== ZMO1388 (Glutathione hydrolase proenzyme) in Zymomonas mobilis ==

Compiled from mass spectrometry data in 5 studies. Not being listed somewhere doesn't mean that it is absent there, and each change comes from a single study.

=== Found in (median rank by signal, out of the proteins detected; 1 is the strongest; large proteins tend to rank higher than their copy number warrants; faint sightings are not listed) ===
- cultured cells  no. 350 of 1500 (5 studies, 320 to 710)

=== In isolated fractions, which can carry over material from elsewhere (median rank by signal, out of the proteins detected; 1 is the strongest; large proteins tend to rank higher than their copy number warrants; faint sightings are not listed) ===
- cultured cells, culture medium  no. 160 of 1200 (1 study)

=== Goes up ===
- minimal vs rich medium, anaerobic, growth phase [Zymomonas mobilis ZM4 cells grown in minimal medium with glucose vs Zymomonas mobilis ZM4 cells grown in rich medium with glucose]: 2.3x (n=3)
- minimal vs rich medium, anaerobic, stationary phase [Zymomonas mobilis ZM4 cells grown in minimal medium with glucose vs Zymomonas mobilis ZM4 cells grown in rich medium with glucose]: 2.5x (n=3)

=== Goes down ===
- cellobiose-adapted growth vs glucose growth [extracellular fraction (culture supernatant) of Zymomonas mobilis ZM4 expressing Caulobacter crescentus glycosyl hydrolase GH3]: 1.8x (n=3)
- sucrose-adapted growth vs glucose growth [extracellular fraction (culture supernatant) of Zymomonas mobilis ZM4 expressing Caulobacter crescentus glycosyl hydrolase GH3]: 1.8x (n=3)
- 100% hydrolysate vs minimal medium [Zymomonas mobilis ZM4 cultures grown anaerobically]: 1.8x (n=3)
- 0.15 M isobutanol vs untreated minimal medium [Zymomonas mobilis ZM4 cultures grown anaerobically]: 1.8x (n=4)